## Caenorhabditis elegans Dihydrolipoyllysine-residue succinyltransferase component of 2-oxoglutarate dehydrogenase complex, mitochondrial (dlst-1)

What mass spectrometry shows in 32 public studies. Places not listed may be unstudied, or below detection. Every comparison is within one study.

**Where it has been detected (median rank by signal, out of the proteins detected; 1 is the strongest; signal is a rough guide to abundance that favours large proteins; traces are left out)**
- dauer larva; rank 100 of 3100 (1 study)
- larva; rank 150 of 3300 (1 study)
- adult worm; rank 280 of 2100 (1 study)
- whole animal; rank 420 of 4700 (4 studies, 310 to 610)
- whole body (Caenorhabditis elegans with Salmonella enterica); rank 110 of 320 (1 study)
- gonad; rank 320 of 2500 (1 study)
- whole worm; rank 240 of 1400 (1 study)
- whole organism; rank 470 of 4100 (6 studies, 310 to 810)
- intestine; rank 400 of 2100 (1 study)
- L4 larva; rank 390 of 1700 (1 study)
- young adult; rank 580 of 3000 (4 studies, 300 to 860)
- whole body; rank 470 of 1800 (9 studies, middle half 280 to 500)
- germline; rank 380 of 720 (1 study)
- embryo; rank 720 of 1900 (1 study)

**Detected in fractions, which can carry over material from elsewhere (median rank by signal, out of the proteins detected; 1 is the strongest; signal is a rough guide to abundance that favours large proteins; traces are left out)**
- whole-animal lysate, soluble fraction; rank 230 of 4000 (1 study)
- whole animal, insoluble fraction; rank 480 of 3900 (1 study)
- whole animal, polysomes; rank 460 of 2900 (1 study)
- whole-animal lysate, insoluble fraction; rank 550 of 2700 (1 study)

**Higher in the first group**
- whole adult C. elegans worms | day 5 vs day 1 of adulthood, wild type | 1.8-fold (n=4)
- whole day 5 adult Caenorhabditis elegans worms | rpn-6 RNAi vs empty vector RNAi | quantified only in rpn-6 RNAi (n=3)

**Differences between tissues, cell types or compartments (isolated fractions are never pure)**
- Caenorhabditis elegans | gonad vs intestine, tissue pooled from five worms | 2-fold lower (n=4)